# Arabidopsis thaliana CYP71B19, Cytochrome P450 71B19

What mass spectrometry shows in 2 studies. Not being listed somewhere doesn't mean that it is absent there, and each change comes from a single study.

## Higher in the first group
* pNHP1 line vs wild type — leaves of 28-day-old Arabidopsis thaliana plants — quantified only in pNHP1 (n=3)
* pNHP2 line vs wild type — leaves of 28-day-old Arabidopsis thaliana plants — quantified only in pNHP2 (n=3)
* carbon starvation vs control with carbon, in atg7 knockout — Arabidopsis thaliana plants — 3.4× (n=4)
* carbon starvation vs control with carbon, in atg8 nine-gene mutant — Arabidopsis thaliana plants — quantified only in atg8 carbon starvation (n=4)